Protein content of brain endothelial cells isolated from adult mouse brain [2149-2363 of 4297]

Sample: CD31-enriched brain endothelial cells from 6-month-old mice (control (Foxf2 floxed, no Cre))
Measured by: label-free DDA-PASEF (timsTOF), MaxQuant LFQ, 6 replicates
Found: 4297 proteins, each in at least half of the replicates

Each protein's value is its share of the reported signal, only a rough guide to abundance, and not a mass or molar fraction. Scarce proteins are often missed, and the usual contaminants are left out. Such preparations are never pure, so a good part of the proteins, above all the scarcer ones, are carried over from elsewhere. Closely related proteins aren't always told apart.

2149. Kbtbd11 Kelch repeat and BTB domain-containing protein 11 — 80 ppm
2150. Mustn1 Musculoskeletal embryonic nuclear protein 1 — 80 ppm, annotated in: nucleus and cytoplasm
2151. Ykt6 Synaptobrevin homolog YKT6 — 80 ppm, annotated in: cytoplasm and cytosol
2152. Mpi Mannose-6-phosphate isomerase — 80 ppm, annotated in: cytoplasm
2153. Bclaf1 Bcl-2-associated transcription factor 1 — 80 ppm, annotated in: cytoplasm and nucleus
2154. Swap70 Switch-associated protein 70 — 80 ppm, annotated in: cytoplasm and cell membrane
2155. Prrc1 Protein PRRC1 — 79 ppm, annotated in: Golgi and cytoplasm
2156. Ap3b1 AP-3 complex subunit beta-1 — 79 ppm, annotated in: cytoplasmic vesicle and clathrin-coated vesicle membrane
2157. Smap Small acidic protein — 79 ppm
2158. Afg3l2 Mitochondrial inner membrane m-AAA protease component AFG3L2 — 79 ppm, annotated in: mitochondrion
2159. Mettl26 Methyltransferase-like 26 — 79 ppm
2160. Acsbg1 Long-chain-fatty-acid--CoA ligase ACSBG1 — 79 ppm, annotated in: cytoplasm and cytoplasmic vesicle
2161. Ubtf Nucleolar transcription factor 1 — 79 ppm, annotated in: nucleus and nucleolus
2162. Igsf8 Immunoglobulin superfamily member 8 — 79 ppm, annotated in: cell membrane
2163. Ndc1 Nucleoporin NDC1 — 79 ppm, annotated in: nucleus and nuclear pore complex
2164. Trmt112 Multifunctional methyltransferase subunit TRM112-like protein — 79 ppm, annotated in: nucleus and nucleoplasm
2165. Dnajc8 DnaJ homolog subfamily C member 8 — 79 ppm, annotated in: nucleus
2166. Tgoln1/Tgoln2 Trans-Golgi network integral membrane protein 1 — 79 ppm, annotated in: cell membrane and Golgi
2167. Tmem109 Voltage-gated monoatomic cation channel TMEM109 — 79 ppm, annotated in: nucleus and endoplasmic reticulum
2168. Me3 NADP-dependent malic enzyme, mitochondrial — 79 ppm, annotated in: mitochondrion
2169. Ppm1b Protein phosphatase 1B — 79 ppm, annotated in: cytoplasm and cytosol
2170. Slco2b1 Solute carrier organic anion transporter family member 2B1 — 79 ppm, annotated in: cell membrane and basal cell membrane
2171. Hgs Hepatocyte growth factor-regulated tyrosine kinase substrate — 79 ppm, annotated in: cytoplasm and early endosome membrane
2172. Arpc5l Actin-related protein 2/3 complex subunit 5-like protein — 79 ppm, annotated in: cytoplasm and cytoskeleton
2173. Aif1l Allograft inflammatory factor 1-like — 78 ppm, found in 5 of 6, annotated in: cytoplasm and cytoskeleton
2174. Ppp1r8 Nuclear inhibitor of protein phosphatase 1 — 78 ppm, annotated in: nucleus
2175. Bcas2 Pre-mRNA-splicing factor SPF27 — 78 ppm, annotated in: nucleus and nucleolus
2176. Csde1 Cold shock domain-containing protein E1 — 78 ppm, annotated in: cytoplasm and stress granule
2177. Irgm1 Immunity-related GTPase family M protein 1 — 78 ppm, annotated in: Golgi and cell membrane
2178. Slc25a25 Mitochondrial adenyl nucleotide antiporter SLC25A25 — 78 ppm, annotated in: mitochondrion
2179. Mospd1 Motile sperm domain-containing protein 1 — 78 ppm, annotated in: endoplasmic reticulum and Golgi
2180. Gk Glycerol kinase — 78 ppm, annotated in: mitochondrion and nucleus
2181. Ccdc127 Coiled-coil domain-containing protein 127 — 78 ppm
2182. Smu1 WD40 repeat-containing protein SMU1 — 78 ppm, annotated in: cytoplasm and nucleus
2183. Vps26b Vacuolar protein sorting-associated protein 26B — 78 ppm, annotated in: cytoplasm and membrane
2184. Mpv17 Mitochondrial inner membrane protein Mpv17 — 78 ppm, annotated in: mitochondrion
2185. Kpna1 Importin subunit alpha-5 — 78 ppm, annotated in: cytoplasm and nucleus
2186. Srsf11 Serine and arginine-rich splicing factor 11 — 78 ppm
2187. Itm2b Integral membrane protein 2B — 78 ppm, annotated in: Golgi and cell membrane
2188. Lsm8 U6 snRNA-associated Sm-like protein LSm8 — 78 ppm, annotated in: nucleus
2189. Ddrgk1 DDRGK domain-containing protein 1 — 78 ppm, annotated in: endoplasmic reticulum
2190. Zcchc8 Zinc finger CCHC domain-containing protein 8 — 77 ppm, annotated in: nucleus and nucleoplasm
2191. Cpne3 Copine-3 — 77 ppm, annotated in: nucleus and cytoplasm
2192. Slc25a42 Mitochondrial coenzyme A transporter SLC25A42 — 77 ppm, annotated in: mitochondrion
2193. Tln2 Talin-2 — 77 ppm, annotated in: cytoplasm and cell junction
2194. Acsl4 Long-chain-fatty-acid--CoA ligase 4 — 77 ppm, annotated in: mitochondrion and peroxisome
2195. Tsg101 Tumor susceptibility gene 101 protein — 77 ppm, annotated in: cytoplasm and early endosome membrane
2196. Btd Biotinidase — 77 ppm, annotated in: secreted and extracellular space
2197. Lemd2 LEM domain-containing protein 2 — 77 ppm, annotated in: nucleus and cytoplasm
2198. Mta2 Metastasis-associated protein MTA2 — 77 ppm, annotated in: nucleus
2199. Tecpr1 Tectonin beta-propeller repeat-containing protein 1 — 77 ppm, annotated in: cytoplasmic vesicle and autophagosome membrane
2200. Dmd Dystrophin — 77 ppm, annotated in: cell membrane and sarcolemma
2201. Thumpd1 THUMP domain-containing protein 1 — 77 ppm
2202. Gfer FAD-linked sulfhydryl oxidase ALR — 77 ppm, annotated in: mitochondrion
2203. Taf15 TAF15 RNA polymerase II, TATA box binding protein (TBP)-associated factor — 77 ppm
2204. Rcsd1 CapZ-interacting protein — 77 ppm
2205. Qars1 Glutamine--tRNA ligase — 77 ppm, annotated in: cytoplasm and cytosol
2206. Pfdn2 Prefoldin subunit 2 — 77 ppm, found in 5 of 6, annotated in: nucleus and cytoplasm
2207. Psmd8 26S proteasome non-ATPase regulatory subunit 8 — 77 ppm
2208. Mrpl46 Large ribosomal subunit protein mL46 — 77 ppm, annotated in: mitochondrion
2209. Sltm SAFB-like transcription modulator — 77 ppm, annotated in: nucleus
2210. Cbr3 Carbonyl reductase [NADPH] 3 — 76 ppm, annotated in: cytoplasm
2211. Syt1 Synaptotagmin-1 — 76 ppm, annotated in: cytoplasmic vesicle and secretory vesicle membrane
2212. Cars1 Cysteine--tRNA ligase, cytoplasmic — 76 ppm, annotated in: cytoplasm
2213. Pvalb Parvalbumin alpha — 76 ppm
2214. Ndufaf3 NADH dehydrogenase [ubiquinone] 1 alpha subcomplex assembly factor 3 — 76 ppm, annotated in: nucleus and mitochondrion
2215. Cul4b Cullin-4B — 76 ppm, annotated in: cytoplasm and nucleus
2216. Dynlt3 Dynein light chain Tctex-type 3 — 76 ppm, annotated in: nucleus and cytoplasm
2217. Rbm8a RNA-binding protein 8A — 76 ppm, annotated in: nucleus and cytoplasm
2218. Bag3 BAG family molecular chaperone regulator 3 — 76 ppm, annotated in: nucleus and cytoplasm
2219. Numa1 Nuclear mitotic apparatus protein 1 — 76 ppm, annotated in: nucleus and nucleoplasm
2220. Csad Cysteine sulfinic acid decarboxylase — 76 ppm
2221. Fermt3 Fermitin family homolog 3 — 76 ppm, annotated in: cell projection and podosome
2222. Nudt2 Bis(5'-nucleosyl)-tetraphosphatase [asymmetrical] — 76 ppm
2223. Erg Transcriptional regulator ERG — 76 ppm, annotated in: nucleus and cytoplasm
2224. Slc44a2 Choline transporter-like protein 2 — 76 ppm, annotated in: cell membrane and mitochondrion
2225. Gosr2 Golgi SNAP receptor complex member 2 — 76 ppm, annotated in: Golgi and endoplasmic reticulum
2226. Aimp2 Aminoacyl tRNA synthase complex-interacting multifunctional protein 2 — 76 ppm, annotated in: cytoplasm and cytosol
2227. Tubb3 Tubulin beta-3 chain — 75 ppm, annotated in: cytoplasm and cytoskeleton
2228. Rab12 Ras-related protein Rab-12 — 75 ppm, annotated in: recycling endosome membrane and lysosome
2229. Cyp20a1 Cytochrome P450 20A1 — 75 ppm, annotated in: membrane
2230. Parp1 Poly [ADP-ribose] polymerase 1 — 75 ppm, annotated in: chromosome and nucleus
2231. Arglu1 Arginine and glutamate-rich protein 1 — 75 ppm, annotated in: nucleus and chromosome
2232. Ddx46 Probable ATP-dependent RNA helicase DDX46 — 75 ppm, annotated in: nucleus and cajal body
2233. Usp14 Ubiquitin carboxyl-terminal hydrolase 14 — 75 ppm, annotated in: cytoplasm and cell membrane
2234. Eif3k Eukaryotic translation initiation factor 3 subunit K — 75 ppm, annotated in: nucleus and cytoplasm
2235. Czib CXXC motif containing zinc binding protein — 75 ppm
2236. Manba Beta-mannosidase — 75 ppm, annotated in: lysosome
2237. Fubp3 Far upstream element (FUSE) binding protein 3 — 75 ppm
2238. Steap2 Metalloreductase STEAP2 — 75 ppm, annotated in: cell membrane and endosome membrane
2239. Yap1 Transcriptional coactivator YAP1 — 75 ppm, annotated in: cytoplasm and nucleus
2240. Slirp SRA stem-loop-interacting RNA-binding protein, mitochondrial — 75 ppm, annotated in: mitochondrion and nucleus
2241. Vkorc1l1 Vitamin K epoxide reductase complex subunit 1-like protein 1 — 75 ppm, annotated in: endoplasmic reticulum
2242. Arhgef2 Rho guanine nucleotide exchange factor 2 — 75 ppm, annotated in: cytoplasm and cytoskeleton
2243. Lgals3bp Galectin-3-binding protein — 75 ppm, annotated in: secreted and extracellular space
2244. Pld3 5'-3' exonuclease PLD3 — 75 ppm, annotated in: endoplasmic reticulum and lysosome
2245. Arpc1a Actin-related protein 2/3 complex subunit 1A — 75 ppm, annotated in: cytoplasm and cytoskeleton
2246. Pafah1b3 Platelet-activating factor acetylhydrolase IB subunit alpha1 — 75 ppm, annotated in: cytoplasm
2247. Poldip3 Polymerase delta-interacting protein 3 — 75 ppm, annotated in: nucleus and cytoplasm
2248. Rbm14 RNA-binding protein 14 — 75 ppm, annotated in: nucleus and nucleolus
2249. Cdk5 Cyclin-dependent kinase 5 — 75 ppm, annotated in: nucleus and cytoplasm
2250. Agpat5 1-acyl-sn-glycerol-3-phosphate acyltransferase epsilon — 74 ppm, annotated in: endoplasmic reticulum and nucleus
2251. Emd Emerin — 74 ppm, annotated in: nucleus
2252. Snrpb2 U2 small nuclear ribonucleoprotein B'' — 74 ppm, annotated in: nucleus
2253. Ganc Neutral alpha-glucosidase C — 74 ppm
2254. Ubl3 Ubiquitin-like protein 3 — 74 ppm, annotated in: cell membrane
2255. Rigi Antiviral innate immune response receptor RIG-I — 74 ppm, annotated in: cytoplasm and cell projection
2256. Mapre3 Microtubule-associated protein RP/EB family member 3 — 74 ppm, annotated in: cytoplasm and cytoskeleton
2257. Gfus GDP-L-fucose synthase — 74 ppm
2258. Chordc1 Cysteine and histidine-rich domain-containing protein 1 — 74 ppm
2259. Mcu Calcium uniporter protein, mitochondrial — 74 ppm, annotated in: mitochondrion
2260. Baiap2l1 BAR/IMD domain-containing adapter protein 2-like 1 — 74 ppm, annotated in: cytoplasm and cytoskeleton
2261. Rhoc Rho-related GTP-binding protein RhoC — 74 ppm, annotated in: cell membrane and cleavage furrow
2262. Actl6a Actin-like protein 6A — 74 ppm, annotated in: nucleus
2263. Abcf1 ATP-binding cassette sub-family F member 1 — 74 ppm, annotated in: cytoplasm and nucleus
2264. Pam16 Mitochondrial import inner membrane translocase subunit TIM16 — 74 ppm, found in 5 of 6, annotated in: mitochondrion
2265. Capn1 Calpain-1 catalytic subunit — 74 ppm, annotated in: cytoplasm and cell membrane
2266. Rcn1 Reticulocalbin-1 — 74 ppm, annotated in: endoplasmic reticulum
2267. Mff Mitochondrial fission factor — 73 ppm, annotated in: mitochondrion and peroxisome
2268. Dhx30 ATP-dependent RNA helicase DHX30 — 73 ppm, found in 5 of 6, annotated in: cytoplasm and mitochondrion
2269. Vps28 Vacuolar protein sorting-associated protein 28 homolog — 73 ppm, annotated in: cell membrane and late endosome membrane
2270. Gtpbp1 GTP-binding protein 1 — 73 ppm, annotated in: cytoplasm
2271. Tbcd Tubulin-specific chaperone D — 73 ppm, annotated in: cell junction and tight junction
2272. Pitpnb Phosphatidylinositol transfer protein beta isoform — 73 ppm, annotated in: Golgi and endoplasmic reticulum
2273. Rnf121 E3 ubiquitin ligase Rnf121 — 73 ppm, annotated in: endoplasmic reticulum
2274. Copz2 Coatomer subunit zeta-2 — 73 ppm, annotated in: cytoplasm and cytosol
2275. Lrba Lipopolysaccharide-responsive and beige-like anchor protein — 73 ppm, annotated in: cell membrane and endoplasmic reticulum
2276. Vps25 Vacuolar protein-sorting-associated protein 25 — 73 ppm, annotated in: cytoplasm and endosome membrane
2277. Galc Galactocerebrosidase — 73 ppm, annotated in: lysosome
2278. Numb Protein numb homolog — 73 ppm, annotated in: cell membrane and endosome membrane
2279. Vbp1 Prefoldin subunit 3 — 73 ppm, annotated in: cytoplasm and nucleus
2280. Lgals9 Galectin-9 — 73 ppm, annotated in: cytoplasm and nucleus
2281. Mindy2 Ubiquitin carboxyl-terminal hydrolase MINDY-2 — 73 ppm
2282. Eif6 Eukaryotic translation initiation factor 6 — 73 ppm, annotated in: cytoplasm and nucleus
2283. Clasp2 CLIP-associating protein 2 — 73 ppm, annotated in: cytoplasm and cytoskeleton
2284. Drg1 Developmentally-regulated GTP-binding protein 1 — 73 ppm, annotated in: nucleus and cytoplasm
2285. Arsa Arylsulfatase A — 72 ppm, annotated in: endoplasmic reticulum and lysosome
2286. Gstt2 Glutathione S-transferase theta-2 — 72 ppm, annotated in: cytoplasm and cytosol
2287. Itprid2 Protein ITPRID2 — 72 ppm, annotated in: cytoplasm
2288. Fgb Fibrinogen beta chain — 72 ppm, annotated in: secreted
2289. Prkaca cAMP-dependent protein kinase catalytic subunit alpha — 72 ppm, annotated in: cytoplasm and cell membrane
2290. Vps45 Vacuolar protein sorting-associated protein 45 — 72 ppm, annotated in: Golgi and endosome membrane
2291. Myo7a Unconventional myosin-VIIa — 72 ppm, annotated in: cytoplasm and cell cortex
2292. Epb41l3 Band 4.1-like protein 3 — 72 ppm, annotated in: cytoplasm and cytoskeleton
2293. Ube2v2 Ubiquitin-conjugating enzyme E2 variant 2 — 72 ppm
2294. Endog Endonuclease G, mitochondrial — 72 ppm, annotated in: mitochondrion
2295. Mvp Major vault protein — 72 ppm, annotated in: cytoplasm and nucleus
2296. Nup205 Nucleoporin 205 — 72 ppm
2297. Fads2 Acyl-CoA 6-desaturase — 72 ppm, annotated in: endoplasmic reticulum
2298. Lypla2 Acyl-protein thioesterase 2 — 72 ppm, annotated in: cytoplasm
2299. Tmem41b Transmembrane protein 41B — 72 ppm, annotated in: endoplasmic reticulum and endomembrane system
2300. Alg11 GDP-Man:Man(3)GlcNAc(2)-PP-Dol alpha-1,2-mannosyltransferase — 72 ppm, annotated in: endoplasmic reticulum
2301. Creld1 Protein disulfide isomerase Creld1 — 72 ppm, annotated in: membrane
2302. Pla2g7 Platelet-activating factor acetylhydrolase — 72 ppm, found in 5 of 6, annotated in: secreted and extracellular space
2303. Slc12a9 Solute carrier family 12 member 9 — 72 ppm, annotated in: cell membrane and lysosome
2304. Ldah Lipid droplet-associated hydrolase — 72 ppm, annotated in: lipid droplet and endoplasmic reticulum
2305. Sub1 Activated RNA polymerase II transcriptional coactivator p15 — 72 ppm, annotated in: nucleus
2306. Dtna Dystrobrevin alpha — 72 ppm, annotated in: cytoplasm and synapse
2307. Washc5 WASH complex subunit 5 — 71 ppm, annotated in: cytoplasm and cytosol
2308. Nit1 Deaminated glutathione amidase — 71 ppm, annotated in: mitochondrion and cytoplasm
2309. Fga Fibrinogen alpha chain — 71 ppm, annotated in: secreted
2310. Txlna Alpha-taxilin — 71 ppm
2311. Txnrd2 Thioredoxin reductase 2, mitochondrial — 71 ppm, annotated in: mitochondrion
2312. Ifi35 Interferon-induced 35 kDa protein homolog — 71 ppm, annotated in: cytoplasm and nucleus
2313. Golph3 Golgi phosphoprotein 3 — 71 ppm, annotated in: Golgi and mitochondrion
2314. Plat Tissue-type plasminogen activator — 71 ppm, annotated in: secreted and extracellular space
2315. Nedd4l E3 ubiquitin-protein ligase NEDD4-like — 71 ppm, found in 5 of 6, annotated in: cytoplasm and Golgi
2316. Acy3 N-acyl-aromatic-L-amino acid amidohydrolase (carboxylate-forming) — 71 ppm, annotated in: apical cell membrane and cytoplasm
2317. Ehd3 EH domain-containing protein 3 — 71 ppm, annotated in: recycling endosome membrane and cell membrane
2318. Arhgef1 Rho guanine nucleotide exchange factor 1 — 71 ppm, annotated in: cytoplasm and membrane
2319. Nhp2 H/ACA ribonucleoprotein complex subunit 2 — 71 ppm, annotated in: nucleus and nucleolus
2320. Kpna4 Importin subunit alpha-3 — 71 ppm, annotated in: cytoplasm and nucleus
2321. Q6PIU9 Uncharacterized protein FLJ45252 homolog — 71 ppm
2322. Rad21 Double-strand-break repair protein rad21 homolog — 70 ppm, annotated in: nucleus and chromosome
2323. Htra2 Serine protease HTRA2, mitochondrial — 70 ppm, annotated in: mitochondrion
2324. Cenpv Centromere protein V — 70 ppm, annotated in: chromosome and centromere
2325. Ergic3 Endoplasmic reticulum-Golgi intermediate compartment protein 3 — 70 ppm, annotated in: endoplasmic reticulum and Golgi
2326. Nmt1 Glycylpeptide N-tetradecanoyltransferase 1 — 70 ppm, annotated in: cytoplasm and cytosol
2327. Ecsit Evolutionarily conserved signaling intermediate in Toll pathway, mitochondrial — 70 ppm, annotated in: cytoplasm and nucleus
2328. Nudt14 Uridine diphosphate glucose pyrophosphatase NUDT14 — 70 ppm, annotated in: cytoplasm
2329. Poglut1 Protein O-glucosyltransferase 1 — 70 ppm, annotated in: endoplasmic reticulum
2330. Abce1 ATP-binding cassette sub-family E member 1 — 70 ppm, annotated in: cytoplasm and mitochondrion
2331. Impdh1 Inosine-5'-monophosphate dehydrogenase 1 — 70 ppm, annotated in: cytoplasm and nucleus
2332. Rab4b Ras-related protein Rab-4B — 70 ppm, annotated in: cell membrane and early endosome membrane
2333. Znf207 BUB3-interacting and GLEBS motif-containing protein ZNF207 — 70 ppm, annotated in: nucleus and chromosome
2334. Gusb Beta-glucuronidase — 70 ppm, annotated in: lysosome and endoplasmic reticulum
2335. Timm29 Mitochondrial import inner membrane translocase subunit Tim29 — 70 ppm, annotated in: mitochondrion
2336. Serpinb6b NK13 — 70 ppm
2337. Luzp1 Leucine zipper protein 1 — 70 ppm, annotated in: cytoplasm and cytoskeleton
2338. Adpgk ADP-dependent glucokinase — 70 ppm, annotated in: secreted
2339. Adprs ADP-ribosylhydrolase ARH3 — 69 ppm, annotated in: nucleus and cytoplasm
2340. Prmt1 Protein arginine N-methyltransferase 1 — 69 ppm, annotated in: nucleus and nucleoplasm
2341. Pacsin3 Protein kinase C and casein kinase II substrate protein 3 — 69 ppm, annotated in: cytoplasm and cell membrane
2342. Dnm1 Dynamin-1 — 69 ppm, annotated in: cell membrane and membrane
2343. Lyrm4 LYR motif-containing protein 4 — 69 ppm, annotated in: mitochondrion and nucleus
2344. Aimp1 Aminoacyl tRNA synthase complex-interacting multifunctional protein 1 — 69 ppm, annotated in: nucleus and cytoplasm
2345. Acot7 Cytosolic acyl coenzyme A thioester hydrolase — 69 ppm, annotated in: cytoplasm and cytosol
2346. Vsnl1 Visinin-like protein 1 — 69 ppm
2347. Mrps7 Small ribosomal subunit protein uS7m — 69 ppm, annotated in: mitochondrion
2348. Fn3krp Ketosamine-3-kinase — 69 ppm
2349. Dip2b Disco-interacting protein 2 homolog B — 69 ppm, annotated in: cell projection and dendrite
2350. Ncstn Nicastrin — 69 ppm, annotated in: membrane and cytoplasmic vesicle membrane
2351. Rdh11 Retinol dehydrogenase 11 — 69 ppm, annotated in: endoplasmic reticulum
2352. Dlg3 Disks large homolog 3 — 69 ppm
2353. S100a16 Protein S100-A16 — 69 ppm, annotated in: nucleus and nucleolus
2354. Fblim1 Filamin-binding LIM protein 1 — 69 ppm, annotated in: cell junction and focal adhesion
2355. Nup214 Nuclear pore complex protein Nup214 — 69 ppm, annotated in: nucleus and nuclear pore complex
2356. Vps26c Vacuolar protein sorting-associated protein 26C — 69 ppm, annotated in: endosome
2357. Smarca5 SWI/SNF-related matrix-associated actin-dependent regulator of chromatin subfamily A member 5 — 69 ppm, annotated in: nucleus and chromosome
2358. Ccdc134 Coiled-coil domain-containing protein 134 — 69 ppm, annotated in: endoplasmic reticulum and secreted
2359. Gnai1 Guanine nucleotide-binding protein G(i) subunit alpha-1 — 69 ppm, annotated in: nucleus and cytoplasm
2360. Ccdc141 Coiled-coil domain-containing protein 141 — 69 ppm, annotated in: cytoplasm and cytoskeleton
2361. Srsf9 Serine/arginine-rich splicing factor 9 — 69 ppm, annotated in: nucleus
2362. Rap2b Ras-related protein Rap-2b — 69 ppm, annotated in: recycling endosome membrane
2363. Dpp4 Dipeptidyl peptidase 4 — 69 ppm, annotated in: secreted and cell membrane